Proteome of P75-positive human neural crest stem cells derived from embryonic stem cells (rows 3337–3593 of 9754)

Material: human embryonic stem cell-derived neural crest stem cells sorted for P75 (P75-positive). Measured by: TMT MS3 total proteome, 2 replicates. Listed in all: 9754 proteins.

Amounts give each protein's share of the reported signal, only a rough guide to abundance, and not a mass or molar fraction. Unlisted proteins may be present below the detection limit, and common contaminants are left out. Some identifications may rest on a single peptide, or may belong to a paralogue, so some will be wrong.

COMMD9 (COMM domain-containing protein 9) [Q9P000]: 77 ppm; CDC42EP4 (Cdc42 effector protein 4) [Q9H3Q1]: 77 ppm; ARL2BP (ADP-ribosylation factor-like protein 2-binding protein) [Q9Y2Y0]: 77 ppm; LPCAT3 (Lysophospholipid acyltransferase 5) [Q6P1A2]: 77 ppm; FHL2 (Four and a half LIM domains protein 2) [Q14192]: 77 ppm; ATP6V0A1 (V-type proton ATPase 116 kDa subunit a 1) [Q93050]: 77 ppm; URB1 (Nucleolar pre-ribosomal-associated protein 1) [O60287]: 77 ppm; UNC13B (Protein unc-13 homolog B) [O14795]: 77 ppm; SHC1 (SHC-transforming protein 1) [P29353]: 77 ppm; RELCH (RAB11-binding protein RELCH) [Q9P260]: 77 ppm; SNX9 (Sorting nexin-9) [Q9Y5X1]: 77 ppm; BAZ2A (Bromodomain adjacent to zinc finger domain protein 2A) [Q9UIF9]: 77 ppm; COIL (Coilin) [P38432]: 77 ppm; KIF13B (Kinesin-like protein KIF13B) [Q9NQT8]: 77 ppm; RAB6C (Ras-related protein Rab-6C) [Q9H0N0]: 77 ppm; SCML2 (Sex comb on midleg-like protein 2) [Q9UQR0]: 77 ppm; ZNF280D (Zinc finger protein 280D) [Q6N043]: 77 ppm; THOC6 (THO complex subunit 6) [Q86W42]: 77 ppm; ARF6 (ADP-ribosylation factor 6) [P62330]: 77 ppm; INTS6 (Integrator complex subunit 6) [Q9UL03]: 77 ppm; NEDD4L (E3 ubiquitin-protein ligase NEDD4-like) [Q96PU5]: 77 ppm; DCAF8 (DDB1- and CUL4-associated factor 8) [Q5TAQ9]: 77 ppm.
DLG5 (Disks large homolog 5) [Q8TDM6]: 77 ppm; SEPHS1 (Selenide, water dikinase 1) [P49903]: 77 ppm; RHOT1 (Mitochondrial Rho GTPase 1) [Q8IXI2]: 77 ppm; SERPINB9 (Serpin B9) [P50453]: 77 ppm; NDUFS7 (NADH dehydrogenase [ubiquinone] iron-sulfur protein 7, mitochondrial) [O75251]: 77 ppm; ZEB1 (Zinc finger E-box-binding homeobox 1) [P37275]: 77 ppm; TTC19 (Tetratricopeptide repeat protein 19, mitochondrial) [Q6DKK2]: 77 ppm; NDUFS6 (NADH dehydrogenase [ubiquinone] iron-sulfur protein 6, mitochondrial) [O75380]: 77 ppm; FAIM (Fas apoptotic inhibitory molecule 1) [Q9NVQ4]: 76 ppm; BUD31 (Protein BUD31 homolog) [P41223]: 76 ppm; EMC8 (ER membrane protein complex subunit 8) [O43402]: 76 ppm; SLC1A5 (Neutral amino acid transporter B(0)) [Q15758]: 76 ppm; SLC38A10 (Solute carrier family 38 member 10) [Q9HBR0]: 76 ppm; SOD2 (Superoxide dismutase [Mn], mitochondrial) [P04179]: 76 ppm; LEO1 (RNA polymerase-associated protein LEO1) [Q8WVC0]: 76 ppm; ARHGAP12 (Rho GTPase-activating protein 12) [Q8IWW6]: 76 ppm; SMIM12 (Small integral membrane protein 12) [Q96EX1]: 76 ppm; BPNT1 (3'(2'),5'-bisphosphate nucleotidase 1) [O95861]: 76 ppm; RFC2 (Replication factor C subunit 2) [P35250]: 76 ppm; CD44 (CD44 antigen) [P16070]: 76 ppm; COL26A1 (Collagen alpha-1(XXVI) chain) [Q96A83]: 76 ppm; SLC22A12 (Solute carrier family 22 member 12) [Q96S37]: 76 ppm, seen in 1 of 2.
MRPL43 (Large ribosomal subunit protein mL43) [Q8N983]: 76 ppm; TDRD3 (Tudor domain-containing protein 3) [Q9H7E2]: 76 ppm; STAG1 (Cohesin subunit SA-1) [Q8WVM7]: 76 ppm; CCNH (Cyclin-H) [P51946]: 76 ppm; TAF6 (Transcription initiation factor TFIID subunit 6) [P49848]: 76 ppm; DYSF (Dysferlin) [O75923]: 76 ppm; GABARAPL1 (Gamma-aminobutyric acid receptor-associated protein-like 1) [Q9H0R8]: 76 ppm; CKS1B (Cyclin-dependent kinases regulatory subunit 1) [P61024]: 76 ppm; MIOS (GATOR2 complex protein MIOS) [Q9NXC5]: 76 ppm; TMEM209 (Transmembrane protein 209) [Q96SK2]: 76 ppm; RBBP5 (Retinoblastoma-binding protein 5) [Q15291]: 76 ppm; EPHB2 (Ephrin type-B receptor 2) [P29323]: 76 ppm; TMF1 (TATA element modulatory factor) [P82094]: 75 ppm; UBE2Z (Ubiquitin-conjugating enzyme E2 Z) [Q9H832]: 75 ppm; MEN1 (Menin) [O00255]: 75 ppm; TTYH3 (Protein tweety homolog 3) [Q9C0H2]: 75 ppm; HIBADH (3-hydroxyisobutyrate dehydrogenase, mitochondrial) [P31937]: 75 ppm; TERF2 (Telomeric repeat-binding factor 2) [Q15554]: 75 ppm; COG6 (Conserved oligomeric Golgi complex subunit 6) [Q9Y2V7]: 75 ppm; GMPR2 (GMP reductase 2) [Q9P2T1]: 75 ppm; CISD2 (CDGSH iron-sulfur domain-containing protein 2) [Q8N5K1]: 75 ppm; SDHAF4 (Succinate dehydrogenase assembly factor 4, mitochondrial) [Q5VUM1]: 75 ppm.
EXOSC5 (Exosome complex component RRP46) [Q9NQT4]: 75 ppm; LACTB (Serine beta-lactamase-like protein LACTB, mitochondrial) [P83111]: 75 ppm; TBC1D24 (TBC1 domain family member 24) [Q9ULP9]: 75 ppm; CLUH (Clustered mitochondria protein homolog) [O75153]: 75 ppm; RACGAP1 (Rac GTPase-activating protein 1) [Q9H0H5]: 75 ppm; POLDIP2 (Polymerase delta-interacting protein 2) [Q9Y2S7]: 75 ppm; CARS2 (Probable cysteine--tRNA ligase, mitochondrial) [Q9HA77]: 75 ppm; BAG6 (Large proline-rich protein BAG6) [P46379]: 75 ppm; SLC4A7 (Sodium bicarbonate cotransporter 3) [Q9Y6M7]: 75 ppm; OGFR (Opioid growth factor receptor) [Q9NZT2]: 75 ppm; RAB23 (Ras-related protein Rab-23) [Q9ULC3]: 75 ppm; NECTIN2 (Nectin-2) [Q92692]: 75 ppm; URB2 (Unhealthy ribosome biogenesis protein 2 homolog) [Q14146]: 75 ppm; RBM8A (RNA-binding protein 8A) [Q9Y5S9]: 75 ppm; IDH3A (Isocitrate dehydrogenase [NAD] subunit alpha, mitochondrial) [P50213]: 75 ppm; NDUFA5 (NADH dehydrogenase [ubiquinone] 1 alpha subcomplex subunit 5) [Q16718]: 75 ppm; KAT7 (Histone acetyltransferase KAT7) [O95251]: 75 ppm; CEP41 (Centrosomal protein of 41 kDa) [Q9BYV8]: 74 ppm; PAXBP1 (PAX3- and PAX7-binding protein 1) [Q9Y5B6]: 74 ppm; PRPSAP2 (Phosphoribosyl pyrophosphate synthase-associated protein 2) [O60256]: 74 ppm; GTF2F1 (General transcription factor IIF subunit 1) [P35269]: 74 ppm; MRPS18A (Large ribosomal subunit protein mL66) [Q9NVS2]: 74 ppm.
SMAD2 (Mothers against decapentaplegic homolog 2) [Q15796]: 74 ppm; NUDT1 (Oxidized purine nucleoside triphosphate hydrolase) [P36639]: 74 ppm; WDR11 (WD repeat-containing protein 11) [Q9BZH6]: 74 ppm; MRPS6 (Small ribosomal subunit protein bS6m) [P82932]: 74 ppm; RBM42 (RNA-binding protein 42) [Q9BTD8]: 74 ppm; EDNRA (Endothelin-1 receptor) [P25101]: 74 ppm; CEP43 (Centrosomal protein 43) [O95684]: 74 ppm; NUP58 (Nucleoporin p58/p45) [Q9BVL2]: 74 ppm; PPIP5K2 (Inositol hexakisphosphate and diphosphoinositol-pentakisphosphate kinase 2) [O43314]: 74 ppm; DUS3L (tRNA-dihydrouridine(47) synthase [NAD(P)(+)]-like) [Q96G46]: 74 ppm; DDB2 (DNA damage-binding protein 2) [Q92466]: 74 ppm; PITHD1 (PITH domain-containing protein 1) [Q9GZP4]: 74 ppm; GULP1 (PTB domain-containing engulfment adapter protein 1) [Q9UBP9]: 74 ppm; ALKBH5 (RNA demethylase ALKBH5) [Q6P6C2]: 74 ppm; SS18 (Protein SSXT) [Q15532]: 74 ppm; RAB3B (Ras-related protein Rab-3B) [P20337]: 74 ppm; BEND3 (BEN domain-containing protein 3) [Q5T5X7]: 74 ppm; LGALS3 (Galectin-3) [P17931]: 74 ppm; ZNF579 (Zinc finger protein 579) [Q8NAF0]: 74 ppm; KIF20A (Kinesin-like protein KIF20A) [O95235]: 74 ppm; TAGLN2 (Transgelin-2) [P37802]: 74 ppm; STAT5A (Signal transducer and activator of transcription 5A) [P42229]: 74 ppm.
UTP23 (rRNA-processing protein UTP23 homolog) [Q9BRU9]: 74 ppm; CPNE2 (Copine-2) [Q96FN4]: 74 ppm; SRCAP (Helicase SRCAP) [Q6ZRS2]: 74 ppm; NLE1 (Notchless protein homolog 1) [Q9NVX2]: 74 ppm; PDCL (Phosducin-like protein) [Q13371]: 74 ppm; DVL3 (Segment polarity protein dishevelled homolog DVL-3) [Q92997]: 74 ppm; RRM2B (Ribonucleoside-diphosphate reductase subunit M2 B) [Q7LG56]: 74 ppm; CAPN5 (Calpain-5) [O15484]: 74 ppm; ERGIC3 (Endoplasmic reticulum-Golgi intermediate compartment protein 3) [Q9Y282]: 73 ppm; ERGIC2 (Endoplasmic reticulum-Golgi intermediate compartment protein 2) [Q96RQ1]: 73 ppm; GGCX (Vitamin K-dependent gamma-carboxylase) [P38435]: 73 ppm; NR2F1 (COUP transcription factor 1) [P10589]: 73 ppm; LAMTOR1 (Ragulator complex protein LAMTOR1) [Q6IAA8]: 73 ppm; NUMB (Protein numb homolog) [P49757]: 73 ppm; OSBPL11 (Oxysterol-binding protein-related protein 11) [Q9BXB4]: 73 ppm; MPZL1 (Myelin protein zero-like protein 1) [O95297]: 73 ppm; ADPGK (ADP-dependent glucokinase) [Q9BRR6]: 73 ppm; CAND2 (Cullin-associated NEDD8-dissociated protein 2) [O75155]: 73 ppm; RAB35 (Ras-related protein Rab-35) [Q15286]: 73 ppm; SAR1B (Small COPII coat GTPase SAR1B) [Q9Y6B6]: 73 ppm; ARL6IP4 (ADP-ribosylation factor-like protein 6-interacting protein 4) [Q66PJ3]: 73 ppm; SERPINB6 (Serpin B6) [P35237]: 73 ppm.
SYNRG (Synergin gamma) [Q9UMZ2]: 73 ppm; SLC30A9 (Proton-coupled zinc antiporter SLC30A9, mitochondrial) [Q6PML9]: 73 ppm; CBR1 (Carbonyl reductase [NADPH] 1) [P16152]: 73 ppm; MAST4 (Microtubule-associated serine/threonine-protein kinase 4) [O15021]: 73 ppm; LAMTOR3 (Ragulator complex protein LAMTOR3) [Q9UHA4]: 73 ppm; DMXL2 (DmX-like protein 2) [Q8TDJ6]: 73 ppm; LYPLA1 (Acyl-protein thioesterase 1) [O75608]: 73 ppm; BCL9 (B-cell CLL/lymphoma 9 protein) [O00512]: 73 ppm; NDUFA6 (NADH dehydrogenase [ubiquinone] 1 alpha subcomplex subunit 6) [P56556]: 73 ppm; TBC1D10B (TBC1 domain family member 10B) [Q4KMP7]: 73 ppm; ARRB1 (Beta-arrestin-1) [P49407]: 73 ppm; ACOX1 (Peroxisomal acyl-coenzyme A oxidase 1) [Q15067]: 73 ppm; ZNF622 (Cytoplasmic 60S subunit biogenesis factor ZNF622) [Q969S3]: 73 ppm; FAM91A1 (Protein FAM91A1) [Q658Y4]: 73 ppm; ADO (2-aminoethanethiol dioxygenase) [Q96SZ5]: 73 ppm; TPBG (Trophoblast glycoprotein) [Q13641]: 73 ppm; LDAH (Lipid droplet-associated hydrolase) [Q9H6V9]: 73 ppm; PSMG1 (Proteasome assembly chaperone 1) [O95456]: 73 ppm; KATNA1 (Katanin p60 ATPase-containing subunit A1) [O75449]: 73 ppm; RSL24D1 (Probable ribosome biogenesis protein RLP24) [Q9UHA3]: 73 ppm; NDUFAF7 (Protein arginine methyltransferase NDUFAF7, mitochondrial) [Q7L592]: 73 ppm; VEZF1 (Vascular endothelial zinc finger 1) [Q14119]: 73 ppm.
ANO6 (Anoctamin-6) [Q4KMQ2]: 72 ppm; SYNM (Synemin) [O15061]: 72 ppm; DPF2 (Zinc finger protein ubi-d4) [Q92785]: 72 ppm; TOE1 (Target of EGR1 protein 1) [Q96GM8]: 72 ppm; GNAI3 (Guanine nucleotide-binding protein G(i) subunit alpha-3) [P08754]: 72 ppm; ISCA1 (Iron-sulfur cluster assembly 1 homolog, mitochondrial) [Q9BUE6]: 72 ppm; DCK (Deoxycytidine kinase) [P27707]: 72 ppm; TMEM33 (Transmembrane protein 33) [P57088]: 72 ppm; IFT172 (Intraflagellar transport protein 172 homolog) [Q9UG01]: 72 ppm; NT5C3B (7-methylguanosine phosphate-specific 5'-nucleotidase) [Q969T7]: 72 ppm; MRPL38 (Large ribosomal subunit protein mL38) [Q96DV4]: 72 ppm; NUBP1 (Cytosolic Fe-S cluster assembly factor NUBP1) [P53384]: 72 ppm; ZNF609 (Zinc finger protein 609) [O15014]: 72 ppm; PPIC (Peptidyl-prolyl cis-trans isomerase C) [P45877]: 72 ppm; COASY (Bifunctional coenzyme A synthase) [Q13057]: 72 ppm; TBC1D5 (TBC1 domain family member 5) [Q92609]: 72 ppm; CDCA2 (Cell division cycle-associated protein 2) [Q69YH5]: 72 ppm; MRPS10 (Small ribosomal subunit protein uS10m) [P82664]: 72 ppm; TMED1 (Transmembrane emp24 domain-containing protein 1) [Q13445]: 71 ppm; AARS2 (Alanine--tRNA ligase, mitochondrial) [Q5JTZ9]: 71 ppm; SETX (Probable helicase senataxin) [Q7Z333]: 71 ppm; CYP51A1 (Lanosterol 14-alpha demethylase) [Q16850]: 71 ppm.
ALG8 (Dolichyl pyrophosphate Glc1Man9GlcNAc2 alpha-1,3-glucosyltransferase) [Q9BVK2]: 71 ppm; SPDL1 (Protein Spindly) [Q96EA4]: 71 ppm; SSBP3 (Single-stranded DNA-binding protein 3) [Q9BWW4]: 71 ppm; TRMT112 (Multifunctional methyltransferase subunit TRM112-like protein) [Q9UI30]: 71 ppm; RAB32 (Ras-related protein Rab-32) [Q13637]: 71 ppm; MRPS33 (Small ribosomal subunit protein mS33) [Q9Y291]: 71 ppm; MIX23 (Protein MIX23) [Q4VC31]: 71 ppm; IQSEC1 (IQ motif and SEC7 domain-containing protein 1) [Q6DN90]: 71 ppm; LUM (Lumican) [P51884]: 71 ppm; SH3PXD2A (SH3 and PX domain-containing protein 2A) [Q5TCZ1]: 71 ppm; RABL3 (Rab-like protein 3) [Q5HYI8]: 71 ppm; SMG6 (Telomerase-binding protein EST1A) [Q86US8]: 71 ppm; STX12 (Syntaxin-12) [Q86Y82]: 71 ppm; GNA12 (Guanine nucleotide-binding protein subunit alpha-12) [Q03113]: 71 ppm; ATAD3A (ATPase family AAA domain-containing protein 3A) [Q9NVI7]: 71 ppm; NUDT9 (ADP-ribose pyrophosphatase, mitochondrial) [Q9BW91]: 71 ppm; NOL7 (U3 small nucleolar RNA-associated protein NOL7) [Q9UMY1]: 71 ppm; MED4 (Mediator of RNA polymerase II transcription subunit 4) [Q9NPJ6]: 71 ppm; KRI1 (Protein KRI1 homolog) [Q8N9T8]: 71 ppm; TRIM4 (E3 ubiquitin-protein ligase TRIM4) [Q9C037]: 70 ppm; CLPP (ATP-dependent Clp protease proteolytic subunit, mitochondrial) [Q16740]: 70 ppm; MYO1D (Unconventional myosin-Id) [O94832]: 70 ppm.
KDM2A (Lysine-specific demethylase 2A) [Q9Y2K7]: 70 ppm; BCL10 (B-cell lymphoma/leukemia 10) [O95999]: 70 ppm; CTDP1 (RNA polymerase II subunit A C-terminal domain phosphatase) [Q9Y5B0]: 70 ppm; LIN7A (Protein lin-7 homolog A) [O14910]: 70 ppm; AMPH (Amphiphysin) [P49418]: 70 ppm; HPRT1 (Hypoxanthine-guanine phosphoribosyltransferase) [P00492]: 70 ppm; BCR (Breakpoint cluster region protein) [P11274]: 70 ppm; USP4 (Ubiquitin carboxyl-terminal hydrolase 4) [Q13107]: 70 ppm; DHRS7 (Dehydrogenase/reductase SDR family member 7) [Q9Y394]: 70 ppm; CCNT1 (Cyclin-T1) [O60563]: 70 ppm; OTUD4 (OTU domain-containing protein 4) [Q01804]: 70 ppm; HARS2 (Histidine--tRNA ligase, mitochondrial) [P49590]: 70 ppm; MCCC1 (Methylcrotonoyl-CoA carboxylase subunit alpha, mitochondrial) [Q96RQ3]: 70 ppm; ALG1 (Chitobiosyldiphosphodolichol beta-mannosyltransferase) [Q9BT22]: 70 ppm; NGDN (Neuroguidin) [Q8NEJ9]: 70 ppm; DNAJB12 (DnaJ homolog subfamily B member 12) [Q9NXW2]: 70 ppm; CEP131 (Centrosomal protein of 131 kDa) [Q9UPN4]: 70 ppm; INPP5B (Type II inositol 1,4,5-trisphosphate 5-phosphatase) [P32019]: 70 ppm; NDUFB10 (NADH dehydrogenase [ubiquinone] 1 beta subcomplex subunit 10) [O96000]: 70 ppm; KIF1A (Kinesin-like protein KIF1A) [Q12756]: 70 ppm; GTPBP6 (Putative GTP-binding protein 6) [O43824]: 70 ppm; GPSM1 (G-protein-signaling modulator 1) [Q86YR5]: 70 ppm.
TLE1 (Transducin-like enhancer protein 1) [Q04724]: 70 ppm; PTPRS (Receptor-type tyrosine-protein phosphatase S) [Q13332]: 69 ppm; SLC39A6 (Zinc transporter ZIP6) [Q13433]: 69 ppm; EIF4E2 (Eukaryotic translation initiation factor 4E type 2) [O60573]: 69 ppm; PPP6R2 (Serine/threonine-protein phosphatase 6 regulatory subunit 2) [O75170]: 69 ppm; IMP4 (U3 small nucleolar ribonucleoprotein protein IMP4) [Q96G21]: 69 ppm; STK25 (Serine/threonine-protein kinase 25) [O00506]: 69 ppm; DHX8 (ATP-dependent RNA helicase DHX8) [Q14562]: 69 ppm; WDR26 (WD repeat-containing protein 26) [Q9H7D7]: 69 ppm; RNASEH2A (Ribonuclease H2 subunit A) [O75792]: 69 ppm; POLE3 (DNA polymerase epsilon subunit 3) [Q9NRF9]: 69 ppm; RAF1 (RAF proto-oncogene serine/threonine-protein kinase) [P04049]: 69 ppm; SPRYD4 (SPRY domain-containing protein 4) [Q8WW59]: 69 ppm; CLNS1A (Methylosome subunit pICln) [P54105]: 69 ppm; STX7 (Syntaxin-7) [O15400]: 69 ppm; STX17 (Syntaxin-17) [P56962]: 69 ppm; NENF (Neudesin) [Q9UMX5]: 69 ppm; SKA1 (SKA complex subunit 1) [Q96BD8]: 69 ppm; DPCD (Protein DPCD) [Q9BVM2]: 69 ppm; NDUFA2 (NADH dehydrogenase [ubiquinone] 1 alpha subcomplex subunit 2) [O43678]: 69 ppm; LSM8 (U6 snRNA-associated Sm-like protein LSm8) [O95777]: 69 ppm; ORC6 (Origin recognition complex subunit 6) [Q9Y5N6]: 69 ppm.
ABCB7 (Iron-sulfur clusters transporter ABCB7, mitochondrial) [O75027]: 69 ppm; ZNF451 (E3 SUMO-protein ligase ZNF451) [Q9Y4E5]: 69 ppm; LARP4B (La-related protein 4B) [Q92615]: 69 ppm; TNIK (TRAF2 and NCK-interacting protein kinase) [Q9UKE5]: 69 ppm; RPUSD2 (Pseudouridylate synthase RPUSD2) [Q8IZ73]: 69 ppm; MED23 (Mediator of RNA polymerase II transcription subunit 23) [Q9ULK4]: 69 ppm; PDCD6 (Programmed cell death protein 6) [O75340]: 69 ppm; WDR75 (WD repeat-containing protein 75) [Q8IWA0]: 69 ppm; ANTXR2 (Anthrax toxin receptor 2) [P58335]: 69 ppm; DNAJC1 (DnaJ homolog subfamily C member 1) [Q96KC8]: 69 ppm; PCYT1B (Choline-phosphate cytidylyltransferase B) [Q9Y5K3]: 69 ppm; STXBP2 (Syntaxin-binding protein 2) [Q15833]: 69 ppm; GLMN (Glomulin) [Q92990]: 69 ppm; ROR1 (Inactive tyrosine-protein kinase transmembrane receptor ROR1) [Q01973]: 69 ppm; PIP5K1C (Phosphatidylinositol 4-phosphate 5-kinase type-1 gamma) [O60331]: 68 ppm.